**Dixdc1 – Dixin, Mus musculus**

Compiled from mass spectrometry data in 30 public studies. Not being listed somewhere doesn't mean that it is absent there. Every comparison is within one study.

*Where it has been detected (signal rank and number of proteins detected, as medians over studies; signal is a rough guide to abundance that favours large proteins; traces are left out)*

  E0771 cells	no. 2700 of 6000 (1 study)
  striatum	no. 3300 of 8300 (2 studies, 3000 to 3600)
  cortical GFP-negative cells	no. 2700 of 4700 (1 study)
  cerebral cortex	no. 3700 of 7500 (2 studies, 3300 to 4100)
  NIH-3T3 cells	no. 3800 of 6800 (1 study)
  embryonic stem cells	no. 3900 of 7200 (1 study)
  B16-F10 cells	no. 3900 of 7400 (1 study)
  anterior presomitic mesoderm	no. 4200 of 7500 (1 study)
  brain	no. 4100 of 6900 (5 studies, 3600 to 5600)
  spinal cord	no. 4100 of 6900 (1 study)
  posterior presomitic mesoderm	no. 4300 of 7400 (1 study)
  primary neurons	no. 4800 of 9200 (1 study)
  pancreatic cancer cells	no. 4400 of 7100 (1 study)
  hippocampus	no. 4800 of 8400 (1 study)
  forearm bone	no. 4200 of 6400 (1 study)
  embryonic fibroblasts	no. 4800 of 8400 (2 studies, 4700 to 5000)
  thalamus	no. 5000 of 8800 (1 study)
  cortical neurons	no. 4900 of 8600 (1 study)
  somites	no. 4800 of 7500 (1 study)
  retina	no. 5200 of 7700 (1 study)

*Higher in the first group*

  LB100 vs control shRNA without drug, both after 3 h telomere uncapping at 37 °C — TRF2ts Trf2-/-;p53-/- mouse embryonic fibroblasts — 1.5× (n=3)
  cold (5 °C) vs thermoneutral (30 °C), 3 weeks — subcutaneous white adipose tissue of male C57BL/6J mice — 6× (n=5)

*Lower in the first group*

  24 h of epiblast-like cell induction vs untreated — mouse embryonic stem cells (E14TG2a) differentiated towards epiblast-like cells — quantified only in 0 min (n=4)
  Ndufs4 knockout vs non-targeting control — allograft tumors of mouse melanoma cells grown in C57BL/6 mice — 1.9× (n=4)
  24 h 2D culture of primary hepatocytes vs whole liver — primary hepatocytes isolated from liver of adult male C57BL/6NTac mice and 2D-cultured vs liver of adult male C57BL/6NTac mice — quantified only in Liver (n=8)
  8 weeks vs 4 weeks of age — spleen of C57BL/6J mice — 1.9× (n=10)

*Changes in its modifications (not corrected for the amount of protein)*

  S287 phosphorylation (Q80Y83): insulin (100 nM, 10 min) vs no insulin, in MPQ-treated cells — mouse 3T3-L1 adipocytes differentiated in culture — quantified only in MPQ insulin (n=4)